== Proteins co-purifying with FLAG-tagged ERK2 (MAPK1) from human HCT116 colon cancer cells ==

HCT116 colorectal cancer cells carry oncogenic KRAS G13D at transforming levels. FLAG-tagged MAPK1 (ERK2) was expressed in SILAC-labelled HCT116 cells and pulled down with anti-FLAG beads. The result was compared with an empty-vector pull-down from the same cells. ERK2 is the final kinase of the RAS–RAF–MEK cascade that relays EGFR signals.

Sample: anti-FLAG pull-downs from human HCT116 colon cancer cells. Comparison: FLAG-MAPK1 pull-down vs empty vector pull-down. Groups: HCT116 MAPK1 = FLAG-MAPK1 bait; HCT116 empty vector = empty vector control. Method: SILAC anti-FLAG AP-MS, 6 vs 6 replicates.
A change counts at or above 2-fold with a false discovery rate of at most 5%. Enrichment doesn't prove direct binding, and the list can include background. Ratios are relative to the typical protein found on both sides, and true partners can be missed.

Of 703 proteins tested, 94 were enriched.

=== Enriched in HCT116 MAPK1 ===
{"symbol": "MAPK7", "accession": "Q13164", "protein": "Mitogen-activated protein kinase 7", "fold change": "310×", "replicates agreeing": "6/6"}
{"symbol": "CIT", "accession": "O14578", "protein": "Citron Rho-interacting kinase", "fold change": "35×", "replicates agreeing": "3/3"}
{"symbol": "MAPK1", "accession": "P28482", "protein": "Mitogen-activated protein kinase 1", "fold change": "28×", "replicates agreeing": "6/6"}
{"symbol": "AGAP3", "accession": "Q96P47", "protein": "Arf-GAP with GTPase, ANK repeat and PH domain-containing protein 3", "fold change": "20×", "replicates agreeing": "6/6"}
{"symbol": "DHPS", "accession": "P49366", "protein": "Deoxyhypusine synthase", "fold change": "16×", "replicates agreeing": "6/6"}
{"symbol": "CWC25", "accession": "Q9NXE8", "protein": "Pre-mRNA-splicing factor CWC25 homolog", "fold change": "16×", "replicates agreeing": "4/4"}
{"symbol": "MZT2B", "accession": "Q6NZ67", "protein": "Mitotic-spindle organizing protein 2B", "fold change": "15×", "replicates agreeing": "6/6"}
{"symbol": "RPS6KA3", "accession": "P51812", "protein": "Ribosomal protein S6 kinase alpha-3", "fold change": "14×", "replicates agreeing": "6/6"}
{"symbol": "RSU1", "accession": "Q15404", "protein": "Ras suppressor protein 1", "fold change": "14×", "replicates agreeing": "5/5"}
{"symbol": "TUBGCP2", "accession": "Q9BSJ2", "protein": "Gamma-tubulin complex component 2", "fold change": "13×", "replicates agreeing": "6/6"}
{"symbol": "MRTFB", "accession": "Q9ULH7", "protein": "Myocardin-related transcription factor B", "fold change": "12×", "replicates agreeing": "6/6"}
{"symbol": "RPS6KA1", "accession": "Q15418", "protein": "Ribosomal protein S6 kinase alpha-1", "fold change": "11×", "replicates agreeing": "6/6"}
{"symbol": "CHAF1A", "accession": "Q13111", "protein": "Chromatin assembly factor 1 subunit A", "fold change": "11×", "replicates agreeing": "4/4"}
{"symbol": "VPS13A", "accession": "Q96RL7", "protein": "Intermembrane lipid transfer protein VPS13A", "fold change": "10×", "replicates agreeing": "5/5"}
{"symbol": "TUBG1/TUBG2", "accession": "P23258", "protein": "Tubulin gamma-1 chain", "fold change": "9.6×", "replicates agreeing": "6/6"}
{"symbol": "TUBGCP3", "accession": "Q96CW5", "protein": "Gamma-tubulin complex component 3", "fold change": "8.9×", "replicates agreeing": "6/6"}
{"symbol": "MEX3D/MEX3C/MEX3B/…", "accession": "Q86XN8", "protein": "RNA-binding protein MEX3D", "fold change": "7.8×", "replicates agreeing": "5/5"}
{"symbol": "WDCP", "accession": "Q9H6R7", "protein": "WD repeat and coiled-coil-containing protein", "fold change": "7.8×", "replicates agreeing": "6/6"}
{"symbol": "IPP", "accession": "Q9Y573", "protein": "Actin-binding protein IPP", "fold change": "7.5×", "replicates agreeing": "6/6"}
{"symbol": "AHCTF1", "accession": "Q8WYP5", "protein": "Protein ELYS", "fold change": "6.9×", "replicates agreeing": "3/3"}
{"symbol": "DUSP9", "accession": "Q99956", "protein": "Dual specificity protein phosphatase 9", "fold change": "6.2×", "replicates agreeing": "6/6"}
{"symbol": "ENTR1", "accession": "Q96C92", "protein": "Endosome-associated-trafficking regulator 1", "fold change": "6×", "replicates agreeing": "3/3"}
{"symbol": "MKNK2", "accession": "Q9HBH9", "protein": "MAP kinase-interacting serine/threonine-protein kinase 2", "fold change": "5.9×", "replicates agreeing": "5/5"}
{"symbol": "PPP6R1", "accession": "Q9UPN7", "protein": "Serine/threonine-protein phosphatase 6 regulatory subunit 1", "fold change": "5.7×", "replicates agreeing": "4/4"}
{"symbol": "MZT1", "accession": "Q08AG7", "protein": "Mitotic-spindle organizing protein 1", "fold change": "5.5×", "replicates agreeing": "6/6"}
{"symbol": "COP1", "accession": "Q8NHY2", "protein": "E3 ubiquitin-protein ligase COP1", "fold change": "5.3×", "replicates agreeing": "5/5"}
{"symbol": "RPS6KA4", "accession": "O75676", "protein": "Ribosomal protein S6 kinase alpha-4", "fold change": "5.2×", "replicates agreeing": "6/6"}
{"symbol": "RBM12B", "accession": "Q8IXT5", "protein": "RNA-binding protein 12B", "fold change": "5.1×", "replicates agreeing": "4/4"}
{"symbol": "NKAP/NKAPL", "accession": "Q8N5F7", "protein": "NF-kappa-B-activating protein", "fold change": "5.1×", "replicates agreeing": "6/6"}
{"symbol": "CCP110", "accession": "O43303", "protein": "Centriolar coiled-coil protein of 110 kDa", "fold change": "5.1×", "replicates agreeing": "4/4"}
{"symbol": "UFM1", "accession": "P61960", "protein": "Ubiquitin-fold modifier 1", "fold change": "4.9×", "replicates agreeing": "3/3"}
{"symbol": "HMMR", "accession": "O75330", "protein": "Hyaluronan mediated motility receptor", "fold change": "4.8×", "replicates agreeing": "6/6"}
{"symbol": "RPL22", "accession": "P35268", "protein": "Large ribosomal subunit protein eL22", "fold change": "4.7×", "replicates agreeing": "5/5"}
{"symbol": "ILK", "accession": "Q13418", "protein": "Scaffold protein ILK", "fold change": "4.6×", "replicates agreeing": "6/6"}
{"symbol": "SEC16A", "accession": "O15027", "protein": "Protein transport protein Sec16A", "fold change": "4.6×", "replicates agreeing": "6/6"}
{"symbol": "TUBGCP5", "accession": "Q96RT8", "protein": "Gamma-tubulin complex component 5", "fold change": "4.3×", "replicates agreeing": "6/6"}
{"symbol": "RBM27", "accession": "Q9P2N5", "protein": "RNA-binding protein 27", "fold change": "4.1×", "replicates agreeing": "3/3"}
{"symbol": "RPLP1", "accession": "P05386", "protein": "Large ribosomal subunit protein P1", "fold change": "4×", "replicates agreeing": "6/6"}
{"symbol": "DUSP6", "accession": "Q16828", "protein": "Dual specificity protein phosphatase 6", "fold change": "4×", "replicates agreeing": "6/6"}
{"symbol": "MRTFA", "accession": "Q969V6", "protein": "Myocardin-related transcription factor A", "fold change": "3.8×", "replicates agreeing": "6/6"}
{"symbol": "GTSF1", "accession": "Q8WW33", "protein": "Gametocyte-specific factor 1", "fold change": "3.8×", "replicates agreeing": "4/4"}
{"symbol": "ETV3", "accession": "P41162", "protein": "ETS translocation variant 3", "fold change": "3.7×", "replicates agreeing": "6/6"}
{"symbol": "DDX41", "accession": "Q9UJV9", "protein": "Probable ATP-dependent RNA helicase DDX41", "fold change": "3.5×", "replicates agreeing": "6/6"}
{"symbol": "DSP", "accession": "P15924", "protein": "Desmoplakin", "fold change": "3.4×", "replicates agreeing": "6/6"}
{"symbol": "PLOD1", "accession": "Q02809", "protein": "Procollagen-lysine,2-oxoglutarate 5-dioxygenase 1", "fold change": "3.4×", "replicates agreeing": "6/6"}
{"symbol": "COL4A1/COL4A5", "accession": "P02462", "protein": "Collagen alpha-1(IV) chain", "fold change": "3.4×", "replicates agreeing": "4/4"}
{"symbol": "TRIM25", "accession": "Q14258", "protein": "E3 ubiquitin/ISG15 ligase TRIM25", "fold change": "3.3×", "replicates agreeing": "6/6"}
{"symbol": "RNGTT", "accession": "O60942", "protein": "mRNA-capping enzyme", "fold change": "3.3×", "replicates agreeing": "6/6"}
{"symbol": "PRPF31", "accession": "Q8WWY3", "protein": "U4/U6 small nuclear ribonucleoprotein Prp31", "fold change": "3.3×", "replicates agreeing": "5/6"}
{"symbol": "MKNK1", "accession": "Q9BUB5", "protein": "MAP kinase-interacting serine/threonine-protein kinase 1", "fold change": "3.3×", "replicates agreeing": "4/5"}
{"symbol": "RAP1GAP", "accession": "P47736", "protein": "Rap1 GTPase-activating protein 1", "fold change": "3.1×", "replicates agreeing": "5/6"}
{"symbol": "ATAD3B", "accession": "Q5T9A4", "protein": "ATPase family AAA domain-containing protein 3B", "fold change": "3.1×", "replicates agreeing": "6/6"}
{"symbol": "ARHGAP45", "accession": "Q92619", "protein": "Rho GTPase-activating protein 45", "fold change": "3.1×", "replicates agreeing": "6/6"}
{"symbol": "RPS6KA5", "accession": "O75582", "protein": "Ribosomal protein S6 kinase alpha-5", "fold change": "3×", "replicates agreeing": "6/6"}
{"symbol": "ELP1", "accession": "O95163", "protein": "Elongator complex protein 1", "fold change": "2.9×", "replicates agreeing": "6/6"}
{"symbol": "FAM83D", "accession": "Q9H4H8", "protein": "Protein FAM83D", "fold change": "2.8×", "replicates agreeing": "5/6"}
{"symbol": "TUBGCP4", "accession": "Q9UGJ1", "protein": "Gamma-tubulin complex component 4", "fold change": "2.8×", "replicates agreeing": "6/6"}
{"symbol": "MTCL1", "accession": "Q9Y4B5", "protein": "Microtubule cross-linking factor 1", "fold change": "2.8×", "replicates agreeing": "3/3"}
{"symbol": "C8orf33", "accession": "Q9H7E9", "protein": "UPF0488 protein C8orf33", "fold change": "2.8×", "replicates agreeing": "6/6"}
{"symbol": "LAMA3", "accession": "Q16787", "protein": "Laminin subunit alpha-3", "fold change": "2.8×", "replicates agreeing": "4/4"}
{"symbol": "RHBDF2", "accession": "Q6PJF5", "protein": "Inactive rhomboid protein 2", "fold change": "2.7×", "replicates agreeing": "6/6"}
{"symbol": "GCC2", "accession": "Q8IWJ2", "protein": "GRIP and coiled-coil domain-containing protein 2", "fold change": "2.7×", "replicates agreeing": "6/6"}
{"symbol": "SMN1", "accession": "Q16637", "protein": "Survival motor neuron protein", "fold change": "2.7×", "replicates agreeing": "5/5"}
{"symbol": "HNRNPF", "accession": "P52597", "protein": "Heterogeneous nuclear ribonucleoprotein F", "fold change": "2.6×", "replicates agreeing": "6/6"}
{"symbol": "CEP170B", "accession": "Q9Y4F5", "protein": "Centrosomal protein of 170 kDa protein B", "fold change": "2.5×", "replicates agreeing": "3/3"}
{"symbol": "PPP6C", "accession": "O00743", "protein": "Serine/threonine-protein phosphatase 6 catalytic subunit", "fold change": "2.5×", "replicates agreeing": "6/6"}
{"symbol": "KRT7", "accession": "P08729", "protein": "Keratin, type II cytoskeletal 7", "fold change": "2.4×", "replicates agreeing": "6/6"}
{"symbol": "RPL39/RPL39P5", "accession": "P62891", "protein": "Large ribosomal subunit protein eL39", "fold change": "2.4×", "replicates agreeing": "6/6"}
{"symbol": "ERF", "accession": "P50548", "protein": "ETS domain-containing transcription factor ERF", "fold change": "2.4×", "replicates agreeing": "6/6"}
{"symbol": "ATAD3A", "accession": "Q9NVI7", "protein": "ATPase family AAA domain-containing protein 3A", "fold change": "2.3×", "replicates agreeing": "6/6"}
{"symbol": "GNL3", "accession": "Q9BVP2", "protein": "Guanine nucleotide-binding protein-like 3", "fold change": "2.3×", "replicates agreeing": "4/4"}
{"symbol": "RPL29", "accession": "P47914", "protein": "Large ribosomal subunit protein eL29", "fold change": "2.3×", "replicates agreeing": "6/6"}
{"symbol": "SGPL1", "accession": "O95470", "protein": "Sphingosine-1-phosphate lyase 1", "fold change": "2.3×", "replicates agreeing": "6/6"}
{"symbol": "DOCK7", "accession": "Q96N67", "protein": "Dedicator of cytokinesis protein 7", "fold change": "2.2×", "replicates agreeing": "6/6"}
{"symbol": "RPL27A", "accession": "P46776", "protein": "Large ribosomal subunit protein uL15", "fold change": "2.2×", "replicates agreeing": "6/6"}
{"symbol": "ARHGEF2", "accession": "Q92974", "protein": "Rho guanine nucleotide exchange factor 2", "fold change": "2.2×", "replicates agreeing": "6/6"}
{"symbol": "PUM1", "accession": "Q14671", "protein": "Pumilio homolog 1", "fold change": "2.2×", "replicates agreeing": "5/5"}
{"symbol": "SEC61B", "accession": "P60468", "protein": "Protein transport protein Sec61 subunit beta", "fold change": "2.2×", "replicates agreeing": "6/6"}
{"symbol": "ESRP1", "accession": "Q6NXG1", "protein": "Epithelial splicing regulatory protein 1", "fold change": "2.2×", "replicates agreeing": "6/6"}
{"symbol": "UBR5", "accession": "O95071", "protein": "E3 ubiquitin-protein ligase UBR5", "fold change": "2.1×", "replicates agreeing": "5/5"}
{"symbol": "PKP3", "accession": "Q9Y446", "protein": "Plakophilin-3", "fold change": "2.1×", "replicates agreeing": "6/6"}
{"symbol": "MAGEB2", "accession": "O15479", "protein": "Melanoma-associated antigen B2", "fold change": "2.1×", "replicates agreeing": "6/6"}
{"symbol": "HDAC6", "accession": "Q9UBN7", "protein": "Protein deacetylase HDAC6", "fold change": "2.1×", "replicates agreeing": "6/6"}
{"symbol": "LUZP1", "accession": "Q86V48", "protein": "Leucine zipper protein 1", "fold change": "2.1×", "replicates agreeing": "3/3"}
{"symbol": "XRN2", "accession": "Q9H0D6", "protein": "5'-3' exoribonuclease 2", "fold change": "2.1×", "replicates agreeing": "6/6"}
{"symbol": "TFB1M", "accession": "Q8WVM0", "protein": "Dimethyladenosine transferase 1, mitochondrial", "fold change": "2.1×", "replicates agreeing": "4/4"}
{"symbol": "PTPDC1", "accession": "A2A3K4", "protein": "Protein tyrosine phosphatase domain-containing protein 1", "fold change": "2.1×", "replicates agreeing": "6/6"}
{"symbol": "SLC25A1", "accession": "P53007", "protein": "Tricarboxylate transport protein, mitochondrial", "fold change": "2.1×", "replicates agreeing": "6/6"}
{"symbol": "G3BP2", "accession": "Q9UN86", "protein": "Ras GTPase-activating protein-binding protein 2", "fold change": "2×", "replicates agreeing": "6/6"}
{"symbol": "RPL4", "accession": "P36578", "protein": "Large ribosomal subunit protein uL4", "fold change": "2×", "replicates agreeing": "6/6"}
{"symbol": "RPLP0/RPLP0P6", "accession": "P05388", "protein": "Large ribosomal subunit protein uL10", "fold change": "2×", "replicates agreeing": "6/6"}
{"symbol": "ADAR", "accession": "P55265", "protein": "Double-stranded RNA-specific adenosine deaminase", "fold change": "2×", "replicates agreeing": "6/6"}
{"symbol": "RPL6", "accession": "Q02878", "protein": "Large ribosomal subunit protein eL6", "fold change": "2×", "replicates agreeing": "6/6"}
{"symbol": "ERAL1", "accession": "O75616", "protein": "GTPase Era, mitochondrial", "fold change": "2×", "replicates agreeing": "4/4"}

Several RSK family kinases (RPS6KA1, RPS6KA3, RPS6KA4) co-purify with the bait, together with MNK1 and MNK2 and the ERK-specific phosphatases DUSP6 and DUSP9. These are all well-known partners that dock onto ERK. Gamma-tubulin ring complex subunits (TUBG1, TUBGCP2, TUBGCP3, MZT1, MZT2B) are also enriched. The replicates include repeat MS runs of the same pull-downs, so there are fewer independent samples than replicate values.